Title: Sus scrofa ANO6 (Anoctamin)

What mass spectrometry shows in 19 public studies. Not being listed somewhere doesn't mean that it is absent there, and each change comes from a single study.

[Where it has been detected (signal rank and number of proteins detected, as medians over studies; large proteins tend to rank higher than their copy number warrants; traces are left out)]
• anterior pituitary cells — #410 of 6400 (1 study)
• glomerulus — #610 of 1400 (1 study)
• IPEC-J2 cells — #850 of 2000 (1 study)
• jejunum — #1200 of 3500 (1 study)
• IPEC-J2 cells (Sus scrofa with Salmonella enterica) — #930 of 2100 (1 study)
• endometrium — #1700 of 5100 (1 study)
• lung — #1800 of 4600 (1 study)
• left atrium — #2100 of 5200 (1 study)
• breast — #1400 of 2200 (1 study)
• lung — #2500 of 6100 (1 study)
• right atrium — #2300 of 5200 (1 study)
• pancreatic ductal organoids — #3000 of 8300 (1 study)
• granulosa cells — #2100 of 3700 (2 studies, 1600 to 2500)
• lung upper lobe — #1900 of 2900 (1 study)
• lung lower lobe — #2000 of 3200 (1 study)
• kidney — #2100 of 3300 (1 study)
• right ventricle — #2700 of 5000 (1 study)
• left ventricle — #2900 of 5000 (1 study)
• pituitary gland — #3400 of 6400 (1 study)
• longissimus dorsi muscle — #3200 of 5100 (1 study)
• liver — #3500 of 5600 (1 study)
• pancreas — #4600 of 6900 (1 study)

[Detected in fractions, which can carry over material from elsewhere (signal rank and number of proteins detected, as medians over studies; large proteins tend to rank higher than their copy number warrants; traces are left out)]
• seminal plasma, extracellular vesicles — #350 of 1800 (1 study)